## Proteome of human HCT116 colorectal carcinoma cells under vehicle control (rows 1–407 of 2853)

HCT116 is a human colorectal carcinoma cell line widely used in colon cancer research. Here the cells were grown in RPMI 1640 medium with fetal bovine serum and given only the vehicle for 48 hours, as the untreated reference for a study of lemon balm (Melissa officinalis) extract. Whole-cell lysates were digested, labelled with tandem mass tags and quantified by LC-MS/MS.

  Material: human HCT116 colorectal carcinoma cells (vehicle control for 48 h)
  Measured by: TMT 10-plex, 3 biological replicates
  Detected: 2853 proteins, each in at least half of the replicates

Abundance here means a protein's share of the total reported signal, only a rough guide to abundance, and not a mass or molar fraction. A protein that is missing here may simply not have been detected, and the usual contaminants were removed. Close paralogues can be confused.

  HSP90AB1 (Heat shock protein HSP 90-beta) — 1.4%
  KRT8 (Keratin, type II cytoskeletal 8) — 1.1%
  ACTG1 (Actin, cytoplasmic 2) — 0.83%
  ENO1 (Alpha-enolase) — 0.74%
  HSPA8 (Heat shock cognate 71 kDa protein) — 0.7%
  EEF2 (Elongation factor 2) — 0.67%
  HSPD1 (60 kDa heat shock protein, mitochondrial) — 0.65%
  PLEC (Plectin) — 0.64%
  PKM (Pyruvate kinase PKM) — 0.63%
  TUBA1B (Tubulin alpha-1B chain) — 0.63%
  EEF1A1/EEF1A1P5 (Elongation factor 1-alpha 1) — 0.62%
  MYH9 (Myosin-9) — 0.52%
  KRT19 (Keratin, type I cytoskeletal 19) — 0.51%
  PRDX1 (Peroxiredoxin-1) — 0.51%
  FASN (Fatty acid synthase) — 0.5%
  EZR (Ezrin) — 0.49%
  ANXA2/ANXA2P2 (Annexin A2) — 0.48%
  H2AC14/H2AC12/H2AJ/… (Histone H2A type 1-J) — 0.46%
  HSP90AA1 (Heat shock protein HSP 90-alpha) — 0.45%
  H4C1 (Histone H4) — 0.44%
  AHNAK (Neuroblast differentiation-associated protein AHNAK) — 0.43%
  GAPDH (Glyceraldehyde-3-phosphate dehydrogenase) — 0.43%
  PRKDC (DNA-dependent protein kinase catalytic subunit) — 0.42%
  CLTC (Clathrin heavy chain 1) — 0.42%
  TUBB4B (Tubulin beta-4B chain) — 0.41%
  ACTN4 (Alpha-actinin-4) — 0.38%
  EIF4A1 (Eukaryotic initiation factor 4A-I) — 0.38%
  FLNA (Filamin-A) — 0.38%
  P4HB (Protein disulfide-isomerase) — 0.37%
  HSPA5 (Endoplasmic reticulum chaperone BiP) — 0.34%
  CFL1 (Cofilin-1) — 0.34%
  H2BC13/H2BC14/H2BC15/… (Histone H2B type 1-L) — 0.34%
  LMNA (Prelamin-A/C) — 0.34%
  EIF3C/EIF3CL (Eukaryotic translation initiation factor 3 subunit C) — 0.34%
  NCL (Nucleolin) — 0.33%
  LRPPRC (Leucine-rich PPR motif-containing protein, mitochondrial) — 0.33%
  KRT18 (Keratin, type I cytoskeletal 18) — 0.32%
  CCT5 (T-complex protein 1 subunit epsilon) — 0.32%
  LDHB (L-lactate dehydrogenase B chain) — 0.31%
  TPI1 (Triosephosphate isomerase) — 0.31%
  RPS3 (Small ribosomal subunit protein uS3) — 0.3%
  PGK1 (Phosphoglycerate kinase 1) — 0.3%
  YWHAE (14-3-3 protein epsilon) — 0.29%
  HSP90B1 (Endoplasmin) — 0.29%
  CCT8 (T-complex protein 1 subunit theta) — 0.28%
  PPIA (Peptidyl-prolyl cis-trans isomerase A) — 0.28%
  DYNC1H1 (Cytoplasmic dynein 1 heavy chain 1) — 0.28%
  HSPA4 (Heat shock 70 kDa protein 4) — 0.27%
  YWHAZ (14-3-3 protein zeta/delta) — 0.27%
  XRCC6 (X-ray repair cross-complementing protein 6) — 0.27%
  CCT4 (T-complex protein 1 subunit delta) — 0.26%
  CCT3 (T-complex protein 1 subunit gamma) — 0.26%
  HNRNPA2B1 (Heterogeneous nuclear ribonucleoproteins A2/B1) — 0.25%
  RPL7A (Large ribosomal subunit protein eL8) — 0.25%
  SLC25A5 (ADP/ATP translocase 2) — 0.25%
  PRMT1 (Protein arginine N-methyltransferase 1) — 0.25%
  STIP1 (Stress-induced-phosphoprotein 1) — 0.25%
  CSE1L (Exportin-2) — 0.25%
  AKAP12 (A-kinase anchor protein 12) — 0.24%
  ANXA1 (Annexin A1) — 0.23%
  DDX5 (Probable ATP-dependent RNA helicase DDX5) — 0.23%
  RPL4 (Large ribosomal subunit protein uL4) — 0.23%
  PARP1 (Poly [ADP-ribose] polymerase 1) — 0.23%
  RPS9 (Small ribosomal subunit protein uS4) — 0.23%
  RPL7 (Large ribosomal subunit protein uL30) — 0.23%
  UBA1 (Ubiquitin-like modifier-activating enzyme 1) — 0.22%
  ALDOA (Fructose-bisphosphate aldolase A) — 0.22%
  VCP (Transitional endoplasmic reticulum ATPase) — 0.22%
  TKT (Transketolase) — 0.22%
  ACLY (ATP-citrate synthase) — 0.22%
  LDHA (L-lactate dehydrogenase A chain) — 0.22%
  RPLP2 (Large ribosomal subunit protein P2) — 0.21%
  CCT6A (T-complex protein 1 subunit zeta) — 0.21%
  RPSA (Small ribosomal subunit protein uS2) — 0.21%
  PDIA4 (Protein disulfide-isomerase A4) — 0.21%
  RACK1 (Small ribosomal subunit protein RACK1) — 0.21%
  XRCC5 (X-ray repair cross-complementing protein 5) — 0.21%
  PDIA3 (Protein disulfide-isomerase A3) — 0.21%
  HSPA1B/HSPA1A (Heat shock 70 kDa protein 1B) — 0.21%
  HNRNPM (Heterogeneous nuclear ribonucleoprotein M) — 0.21%
  RPL3 (Large ribosomal subunit protein uL3) — 0.21%
  HNRNPA1/HNRNPA1L2 (Heterogeneous nuclear ribonucleoprotein A1) — 0.2%
  RPS2 (Small ribosomal subunit protein uS5) — 0.2%
  EIF3A (Eukaryotic translation initiation factor 3 subunit A) — 0.2%
  HNRNPU (Heterogeneous nuclear ribonucleoprotein U) — 0.2%
  VDAC1 (Non-selective voltage-gated ion channel VDAC1) — 0.2%
  ANXA3 (Annexin A3) — 0.2%
  IQGAP1 (Ras GTPase-activating-like protein IQGAP1) — 0.2%
  RPS11 (Small ribosomal subunit protein uS17) — 0.2%
  H3C15/H3-4/H3C1/… (Histone H3.2) — 0.2%
  HSPA9 (Stress-70 protein, mitochondrial) — 0.19%
  GPI (Glucose-6-phosphate isomerase) — 0.19%
  PAICS (Bifunctional phosphoribosylaminoimidazole carboxylase/phosphoribosylaminoimidazole succinocarboxamide synthetase) — 0.19%
  ATP5F1A (ATP synthase F(1) complex subunit alpha, mitochondrial) — 0.19%
  TCP1 (T-complex protein 1 subunit alpha) — 0.18%
  DHX9 (ATP-dependent RNA helicase A) — 0.18%
  CANX (Calnexin) — 0.18%
  HNRNPR (Heterogeneous nuclear ribonucleoprotein R) — 0.18%
  FLNB (Filamin-B) — 0.18%
  CLIC1 (Chloride intracellular channel protein 1) — 0.18%
  PRPF8 (Pre-mRNA-processing-splicing factor 8) — 0.18%
  PABPC1/PABPC3 (Polyadenylate-binding protein 1) — 0.18%
  HNRNPD (Heterogeneous nuclear ribonucleoprotein D0) — 0.18%
  HNRNPA0 (Heterogeneous nuclear ribonucleoprotein A0) — 0.18%
  PFN1 (Profilin-1) — 0.18%
  NME2 (Nucleoside diphosphate kinase B) — 0.18%
  EIF3B (Eukaryotic translation initiation factor 3 subunit B) — 0.18%
  H1-4/H1-3 (Histone H1.4) — 0.17%
  MKI67 (Proliferation marker protein Ki-67) — 0.17%
  DDX21 (Nucleolar RNA helicase 2) — 0.17%
  NPEPPS (Puromycin-sensitive aminopeptidase) — 0.17%
  EEF1D (Elongation factor 1-delta) — 0.17%
  RPL10A (Large ribosomal subunit protein uL1) — 0.17%
  RPLP0/RPLP0P6 (Large ribosomal subunit protein uL10) — 0.17%
  ATP1A1 (Sodium/potassium-transporting ATPase subunit alpha-1) — 0.17%
  HNRNPK (Heterogeneous nuclear ribonucleoprotein K) — 0.17%
  CALR (Calreticulin) — 0.17%
  IPO5 (Importin-5) — 0.17%
  ATP5F1B (ATP synthase F(1) complex subunit beta, mitochondrial) — 0.17%
  NPM1 (Nucleophosmin) — 0.16%
  RAB1B/RAB1C (Ras-related protein Rab-1B) — 0.16%
  EEF1G (Elongation factor 1-gamma) — 0.16%
  CCT7 (T-complex protein 1 subunit eta) — 0.16%
  HNRNPH1 (Heterogeneous nuclear ribonucleoprotein H) — 0.16%
  HSPH1 (Heat shock protein 105 kDa) — 0.16%
  TFRC (Transferrin receptor protein 1) — 0.16%
  PA2G4 (Proliferation-associated protein 2G4) — 0.16%
  TOP1 (DNA topoisomerase 1) — 0.16%
  AHCY (Adenosylhomocysteinase) — 0.16%
  FKBP4 (Peptidyl-prolyl cis-trans isomerase FKBP4) — 0.16%
  SNRNP200 (U5 small nuclear ribonucleoprotein 200 kDa helicase) — 0.16%
  PGAM1/PGAM2 (Phosphoglycerate mutase 1) — 0.16%
  RAN (GTP-binding nuclear protein Ran) — 0.15%
  LMNB2 (Lamin-B2) — 0.15%
  PRDX6 (Peroxiredoxin-6) — 0.15%
  CCT2 (T-complex protein 1 subunit beta) — 0.15%
  IMPDH2 (Inosine-5'-monophosphate dehydrogenase 2) — 0.15%
  KPNB1 (Importin subunit beta-1) — 0.15%
  SUPT16H (FACT complex subunit SPT16) — 0.15%
  RPS4X (Small ribosomal subunit protein eS4, X isoform) — 0.15%
  DDB1 (DNA damage-binding protein 1) — 0.15%
  RPS12 (Small ribosomal subunit protein eS12) — 0.15%
  MTHFD1 (C-1-tetrahydrofolate synthase, cytoplasmic) — 0.15%
  VARS1 (Valine--tRNA ligase) — 0.15%
  PGD (6-phosphogluconate dehydrogenase, decarboxylating) — 0.15%
  ANXA5 (Annexin A5) — 0.15%
  RPS8 (Small ribosomal subunit protein eS8) — 0.14%
  EIF5A/EIF5AL1/EIF5A2 (Eukaryotic translation initiation factor 5A-1) — 0.14%
  CAD (Multifunctional protein CAD) — 0.14%
  SHMT2 (Serine hydroxymethyltransferase, mitochondrial) — 0.14%
  PFKP (ATP-dependent 6-phosphofructokinase, platelet type) — 0.14%
  GCN1 (Stalled ribosome sensor GCN1) — 0.14%
  HNRNPC/HNRNPCL4/HNRNPCL1/… (Heterogeneous nuclear ribonucleoproteins C1/C2) — 0.14%
  GOT1 (Aspartate aminotransferase, cytoplasmic) — 0.14%
  EPRS1 (Bifunctional glutamate/proline--tRNA ligase) — 0.14%
  CKB (Creatine kinase B-type) — 0.14%
  MDH2 (Malate dehydrogenase, mitochondrial) — 0.14%
  SLC3A2 (Amino acid transporter heavy chain SLC3A2) — 0.14%
  PCNA (Proliferating cell nuclear antigen) — 0.14%
  GLUD1/GLUD2 (Glutamate dehydrogenase 1, mitochondrial) — 0.13%
  YARS1 (Tyrosine--tRNA ligase, cytoplasmic) — 0.13%
  ILF3 (Interleukin enhancer-binding factor 3) — 0.13%
  RPS13 (Small ribosomal subunit protein uS15) — 0.13%
  RARS1 (Arginine--tRNA ligase, cytoplasmic) — 0.13%
  SLC25A3 (Solute carrier family 25 member 3) — 0.13%
  GANAB (Neutral alpha-glucosidase AB) — 0.13%
  IARS1 (Isoleucine--tRNA ligase, cytoplasmic) — 0.13%
  TLN1 (Talin-1) — 0.13%
  SSRP1 (FACT complex subunit SSRP1) — 0.13%
  RUVBL1 (RuvB-like 1) — 0.13%
  SFPQ (Splicing factor, proline- and glutamine-rich) — 0.13%
  KHSRP (Far upstream element-binding protein 2) — 0.13%
  RPS3A (Small ribosomal subunit protein eS1) — 0.13%
  RUVBL2 (RuvB-like 2) — 0.13%
  SYNCRIP (Heterogeneous nuclear ribonucleoprotein Q) — 0.13%
  RPL5 (Large ribosomal subunit protein uL18) — 0.12%
  EIF4G1 (Eukaryotic translation initiation factor 4 gamma 1) — 0.12%
  EIF3L (Eukaryotic translation initiation factor 3 subunit L) — 0.12%
  EIF2S3/EIF2S3B (Eukaryotic translation initiation factor 2 subunit 3) — 0.12%
  LTA4H (Leukotriene A-4 hydrolase) — 0.12%
  RPL18 (Large ribosomal subunit protein eL18) — 0.12%
  SRSF1 (Serine/arginine-rich splicing factor 1) — 0.12%
  PHGDH (D-3-phosphoglycerate dehydrogenase) — 0.12%
  LMNB1 (Lamin-B1) — 0.12%
  SF3B3 (Splicing factor 3B subunit 3) — 0.12%
  NAA15 (N-alpha-acetyltransferase 15, NatA auxiliary subunit) — 0.12%
  ST13/ST13P5/ST13P4 (Hsc70-interacting protein) — 0.12%
  TUFM (Elongation factor Tu, mitochondrial) — 0.11%
  RPL27 (Large ribosomal subunit protein eL27) — 0.11%
  DDX39B (Spliceosome RNA helicase DDX39B) — 0.11%
  TRIM28 (Transcription intermediary factor 1-beta) — 0.11%
  PPP1CA (Serine/threonine-protein phosphatase PP1-alpha catalytic subunit) — 0.11%
  PSMD2 (26S proteasome non-ATPase regulatory subunit 2) — 0.11%
  CAND1 (Cullin-associated NEDD8-dissociated protein 1) — 0.11%
  GDI2 (Rab GDP dissociation inhibitor beta) — 0.11%
  RPL6 (Large ribosomal subunit protein eL6) — 0.11%
  PSAT1 (Phosphoserine aminotransferase) — 0.11%
  SPTAN1 (Spectrin alpha chain, non-erythrocytic 1) — 0.11%
  HNRNPA3 (Heterogeneous nuclear ribonucleoprotein A3) — 0.11%
  PPP2R1A (Serine/threonine-protein phosphatase 2A 65 kDa regulatory subunit A alpha isoform) — 0.11%
  PABPC4 (Polyadenylate-binding protein 4) — 0.11%
  COPA (Coatomer subunit alpha) — 0.11%
  DARS1 (Aspartate--tRNA ligase, cytoplasmic) — 0.11%
  KARS1 (Lysine--tRNA ligase) — 0.11%
  NUDC (Nuclear migration protein nudC) — 0.11%
  TRAP1 (Heat shock protein 75 kDa, mitochondrial) — 0.11%
  RPS27A/UBB/UBC (Ubiquitin-ribosomal protein eS31 fusion protein) — 0.11%
  GART (Trifunctional purine biosynthetic protein adenosine-3) — 0.11%
  PPIB (Peptidyl-prolyl cis-trans isomerase B) — 0.11%
  GARS1 (Glycine--tRNA ligase) — 0.11%
  LGALS1 (Galectin-1) — 0.11%
  PPID (Peptidyl-prolyl cis-trans isomerase D) — 0.11%
  G6PD (Glucose-6-phosphate 1-dehydrogenase) — 0.11%
  GSTP1 (Glutathione S-transferase P) — 0.11%
  VDAC2 (Non-selective voltage-gated ion channel VDAC2) — 0.11%
  TUBB (Tubulin beta chain) — 0.1%
  HYOU1 (Hypoxia up-regulated protein 1) — 0.1%
  PARK7 (Parkinson disease protein 7) — 0.1%
  ANP32A (Acidic leucine-rich nuclear phosphoprotein 32 family member A) — 0.1%
  RPN1 (Dolichyl-diphosphooligosaccharide--protein glycosyltransferase subunit 1) — 0.1%
  MCM6 (DNA replication licensing factor MCM6) — 0.1%
  PSMD3 (26S proteasome non-ATPase regulatory subunit 3) — 0.1%
  EEF1B2 (Elongation factor 1-beta) — 0.1%
  NONO (Non-POU domain-containing octamer-binding protein) — 0.1%
  CBX3 (Chromobox protein homolog 3) — 0.1%
  PRDX3 (Thioredoxin-dependent peroxide reductase, mitochondrial) — 0.1%
  PSMD11 (26S proteasome non-ATPase regulatory subunit 11) — 0.1%
  VCL (Vinculin) — 0.1%
  ACTN1 (Alpha-actinin-1) — 0.099%
  ATIC (Bifunctional purine biosynthesis protein ATIC) — 0.099%
  TALDO1 (Transaldolase) — 0.099%
  MCM3 (DNA replication licensing factor MCM3) — 0.099%
  RPL27A (Large ribosomal subunit protein uL15) — 0.098%
  RPL15 (Large ribosomal subunit protein eL15) — 0.098%
  MAP4 (Microtubule-associated protein 4) — 0.098%
  PRDX2 (Peroxiredoxin-2) — 0.098%
  SF3B1 (Splicing factor 3B subunit 1) — 0.098%
  TARS1 (Threonine--tRNA ligase 1, cytoplasmic) — 0.098%
  ANXA6 (Annexin A6) — 0.097%
  PSMD13 (26S proteasome non-ATPase regulatory subunit 13) — 0.096%
  CAPN1 (Calpain-1 catalytic subunit) — 0.096%
  RBBP4 (Histone-binding protein RBBP4) — 0.096%
  SF3B2 (Splicing factor 3B subunit 2) — 0.095%
  XPO1 (Exportin-1) — 0.095%
  MCM2 (DNA replication licensing factor MCM2) — 0.094%
  RPL23A (Large ribosomal subunit protein uL23) — 0.093%
  MATR3 (Matrin-3) — 0.093%
  SERPINH1 (Serpin H1) — 0.093%
  GNAI2 (Guanine nucleotide-binding protein G(i) subunit alpha-2) — 0.093%
  FSCN1 (Fascin) — 0.093%
  PHB2 (Prohibitin-2) — 0.092%
  SET/SETSIP (Protein SET) — 0.092%
  ASNS (Asparagine synthetase [glutamine-hydrolyzing]) — 0.092%
  RPL9 (Large ribosomal subunit protein uL6) — 0.091%
  RCC2 (Protein RCC2) — 0.091%
  RPL28 (Large ribosomal subunit protein eL28) — 0.091%
  PITPNB (Phosphatidylinositol transfer protein beta isoform) — 0.09%
  BZW1 (eIF5-mimic protein 2) — 0.09%
  PSME3 (Proteasome activator complex subunit 3) — 0.09%
  YWHAQ (14-3-3 protein theta) — 0.09%
  API5 (Apoptosis inhibitor 5) — 0.089%
  ARHGDIA (Rho GDP-dissociation inhibitor 1) — 0.089%
  RPS25 (Small ribosomal subunit protein eS25) — 0.089%
  PTBP1 (Polypyrimidine tract-binding protein 1) — 0.088%
  TNPO1 (Transportin-1) — 0.088%
  HARS1 (Histidine--tRNA ligase, cytoplasmic) — 0.088%
  PTGES3 (Prostaglandin E synthase 3) — 0.088%
  PDCD6IP (Programmed cell death 6-interacting protein) — 0.088%
  RPS16 (Small ribosomal subunit protein uS9) — 0.088%
  PPA1 (Inorganic pyrophosphatase) — 0.088%
  CALM3/CALM2/CALM1 (Calmodulin-3) — 0.087%
  MCM5 (DNA replication licensing factor MCM5) — 0.087%
  PCBP1 (Poly(rC)-binding protein 1) — 0.087%
  MTAP (S-methyl-5'-thioadenosine phosphorylase) — 0.087%
  HSPB1 (Heat shock protein beta-1) — 0.086%
  RPL23 (Large ribosomal subunit protein uL14) — 0.086%
  RBMX (RNA-binding motif protein, X chromosome) — 0.086%
  CPNE3 (Copine-3) — 0.086%
  USP5 (Ubiquitin carboxyl-terminal hydrolase 5) — 0.085%
  FABP5 (Fatty acid-binding protein 5) — 0.085%
  SMARCA5 (SWI/SNF-related matrix-associated actin-dependent regulator of chromatin subfamily A member 5) — 0.085%
  MYL6 (Myosin light polypeptide 6) — 0.085%
  RPS18 (Small ribosomal subunit protein uS13) — 0.085%
  PUF60 (Poly(U)-binding-splicing factor PUF60) — 0.085%
  JUP (Junction plakoglobin) — 0.085%
  STRAP (Serine-threonine kinase receptor-associated protein) — 0.084%
  RAB7A (Ras-related protein Rab-7a) — 0.084%
  COPG1 (Coatomer subunit gamma-1) — 0.084%
  DDX17 (Probable ATP-dependent RNA helicase DDX17) — 0.083%
  SND1 (Staphylococcal nuclease domain-containing protein 1) — 0.083%
  ABCE1 (ATP-binding cassette sub-family E member 1) — 0.083%
  GSTO1 (Glutathione S-transferase omega-1) — 0.083%
  CAP1 (Adenylyl cyclase-associated protein 1) — 0.083%
  HNRNPF (Heterogeneous nuclear ribonucleoprotein F) — 0.083%
  PSMA3 (Proteasome subunit alpha type-3) — 0.083%
  RRM1 (Ribonucleoside-diphosphate reductase large subunit) — 0.082%
  EIF5B (Eukaryotic translation initiation factor 5B) — 0.082%
  AARS1 (Alanine--tRNA ligase, cytoplasmic) — 0.082%
  RPL35A (Large ribosomal subunit protein eL33) — 0.082%
  GLO1 (Lactoylglutathione lyase) — 0.082%
  HNRNPL (Heterogeneous nuclear ribonucleoprotein L) — 0.081%
  ALDH1A3 (Retinaldehyde dehydrogenase 3) — 0.081%
  RPL13 (Large ribosomal subunit protein eL13) — 0.081%
  RAB11B/RAB11A (Ras-related protein Rab-11B) — 0.081%
  DHX15 (ATP-dependent RNA helicase DHX15) — 0.081%
  RPL14 (Large ribosomal subunit protein eL14) — 0.08%
  CSDE1 (Cold shock domain-containing protein E1) — 0.08%
  PEBP1 (Phosphatidylethanolamine-binding protein 1) — 0.08%
  MARS1 (Methionine--tRNA ligase, cytoplasmic) — 0.08%
  COPB2 (Coatomer subunit beta') — 0.08%
  RPL8 (Large ribosomal subunit protein uL2) — 0.08%
  EFTUD2 (116 kDa U5 small nuclear ribonucleoprotein component) — 0.08%
  HMGB1/HMGB1P1 (High mobility group protein B1) — 0.079%
  PSME1 (Proteasome activator complex subunit 1) — 0.078%
  SAFB (Scaffold attachment factor B1) — 0.078%
  LRRC59 (Leucine-rich repeat-containing protein 59) — 0.078%
  LETM1 (Mitochondrial proton/calcium exchanger protein) — 0.078%
  PRKCSH (Glucosidase 2 subunit beta) — 0.078%
  AP2B1 (AP-2 complex subunit beta) — 0.077%
  RPL24 (Large ribosomal subunit protein eL24) — 0.077%
  CSNK2A1/CSNK2A3 (Casein kinase II subunit alpha) — 0.077%
  DDX3X/DDX3Y (ATP-dependent RNA helicase DDX3X) — 0.077%
  CRABP2 (Cellular retinoic acid-binding protein 2) — 0.077%
  RPS7 (Small ribosomal subunit protein eS7) — 0.077%
  PSMA7 (Proteasome subunit alpha type-7) — 0.077%
  TXN (Thioredoxin) — 0.077%
  EIF2S2 (Eukaryotic translation initiation factor 2 subunit 2) — 0.076%
  WDR12 (Ribosome biogenesis protein WDR12) — 0.075%
  MYOF (Myoferlin) — 0.075%
  PSMC2 (26S proteasome regulatory subunit 7) — 0.075%
  EIF3D (Eukaryotic translation initiation factor 3 subunit D) — 0.075%
  C1QBP (Complement component 1 Q subcomponent-binding protein, mitochondrial) — 0.075%
  TPT1 (Translationally-controlled tumor protein) — 0.075%
  PGAM5 (Serine/threonine-protein phosphatase PGAM5, mitochondrial) — 0.075%
  OLA1 (Obg-like ATPase 1) — 0.075%
  PPM1G (Protein phosphatase 1G) — 0.075%
  WDR1 (WD repeat-containing protein 1) — 0.074%
  GFPT1 (Glutamine--fructose-6-phosphate aminotransferase [isomerizing] 1) — 0.074%
  EIF2S1 (Eukaryotic translation initiation factor 2 subunit 1) — 0.074%
  RPL17 (Large ribosomal subunit protein uL22) — 0.073%
  NASP (Nuclear autoantigenic sperm protein) — 0.073%
  MDH1 (Malate dehydrogenase, cytoplasmic) — 0.073%
  EIF4B (Eukaryotic translation initiation factor 4B) — 0.073%
  RANBP1 (Ran-specific GTPase-activating protein) — 0.073%
  GOT2 (Aspartate aminotransferase, mitochondrial) — 0.073%
  HDLBP (Vigilin) — 0.073%
  AP3B1 (AP-3 complex subunit beta-1) — 0.073%
  MCM7 (DNA replication licensing factor MCM7) — 0.073%
  CPOX (Oxygen-dependent coproporphyrinogen-III oxidase, mitochondrial) — 0.072%
  SPTBN1 (Spectrin beta chain, non-erythrocytic 1) — 0.072%
  TRIM25 (E3 ubiquitin/ISG15 ligase TRIM25) — 0.072%
  CDK1 (Cyclin-dependent kinase 1) — 0.072%
  ILF2 (Interleukin enhancer-binding factor 2) — 0.072%
  OAT (Ornithine aminotransferase, mitochondrial) — 0.072%
  COPB1 (Coatomer subunit beta) — 0.071%
  ATP2A2 (Sarcoplasmic/endoplasmic reticulum calcium ATPase 2) — 0.071%
  SSB (Lupus La protein) — 0.071%
  PHB1 (Prohibitin 1) — 0.071%
  PRMT5 (Protein arginine N-methyltransferase 5) — 0.071%
  FUS (RNA-binding protein FUS) — 0.071%
  EIF4A3 (Eukaryotic initiation factor 4A-III) — 0.071%
  CAPZB (F-actin-capping protein subunit beta) — 0.071%
  IMMT (MICOS complex subunit MIC60) — 0.07%
  DDX46 (Probable ATP-dependent RNA helicase DDX46) — 0.07%
  MAT2A (S-adenosylmethionine synthase isoform type-2) — 0.07%
  MACROH2A1 (Core histone macro-H2A.1) — 0.07%
  PSMA4 (Proteasome subunit alpha type-4) — 0.07%
  HP1BP3 (Heterochromatin protein 1-binding protein 3) — 0.069%
  CACYBP (Calcyclin-binding protein) — 0.069%
  HSPE1 (10 kDa heat shock protein, mitochondrial) — 0.069%
  EIF3E (Eukaryotic translation initiation factor 3 subunit E) — 0.069%
  KIF5B (Kinesin-1 heavy chain) — 0.069%
  SGTA (Small glutamine-rich tetratricopeptide repeat-containing protein alpha) — 0.068%
  BSG (Basigin) — 0.068%
  RPL26 (Large ribosomal subunit protein uL24) — 0.068%
  H2AZ2/H2AZ1 (Histone H2A.V) — 0.068%
  EIF3M (Eukaryotic translation initiation factor 3 subunit M) — 0.068%
  PSMA1 (Proteasome subunit alpha type-1) — 0.068%
  QARS1 (Glutamine--tRNA ligase) — 0.067%
  ADH5 (Alcohol dehydrogenase class-3) — 0.067%
  PLS3 (Plastin-3) — 0.067%
  CHD4 (Chromodomain-helicase-DNA-binding protein 4) — 0.067%
  RPS14 (Small ribosomal subunit protein uS11) — 0.066%
  PSMD6 (26S proteasome non-ATPase regulatory subunit 6) — 0.066%
  MCM4 (DNA replication licensing factor MCM4) — 0.066%
  FXR1 (RNA-binding protein FXR1) — 0.066%
  PPP2CA (Serine/threonine-protein phosphatase 2A catalytic subunit alpha isoform) — 0.065%
  ITGB1 (Integrin beta-1) — 0.065%
  HMGB2 (High mobility group protein B2) — 0.065%
  RANBP2 (E3 SUMO-protein ligase RanBP2) — 0.064%
  NSF (Vesicle-fusing ATPase) — 0.064%
  THRAP3 (Thyroid hormone receptor-associated protein 3) — 0.064%
  DSP (Desmoplakin) — 0.064%
  ALDH18A1 (Delta-1-pyrroline-5-carboxylate synthase) — 0.064%
  HADHB (Trifunctional enzyme subunit beta, mitochondrial) — 0.064%
  PYGL (Glycogen phosphorylase, liver form) — 0.064%
  TPR (Nucleoprotein TPR) — 0.063%
  SNRPD2 (Small nuclear ribonucleoprotein Sm D2) — 0.063%
  VDAC3 (Non-selective voltage-gated ion channel VDAC3) — 0.063%
  RPL32 (Large ribosomal subunit protein eL32) — 0.063%
  ARF1/ARF3 (ADP-ribosylation factor 1) — 0.063%
  TXNDC5 (Thioredoxin domain-containing protein 5) — 0.063%
  RPS5 (Small ribosomal subunit protein uS7) — 0.063%
  RPL30 (Large ribosomal subunit protein eL30) — 0.063%
  ARPC2 (Actin-related protein 2/3 complex subunit 2) — 0.062%
  APEX1 (DNA repair nuclease/redox regulator APEX1) — 0.062%
  TPM4 (Tropomyosin alpha-4 chain) — 0.062%

Chaperones (HSP90AB1, HSPA8, HSPD1), glycolytic enzymes (ENO1, PKM, GAPDH, TPI1), translation factors and cytoskeletal proteins lead the list, as expected of a proliferating cancer cell line. Simple-epithelial keratins KRT8, KRT18 and KRT19 rank high, which fits the intestinal epithelial origin of these cells.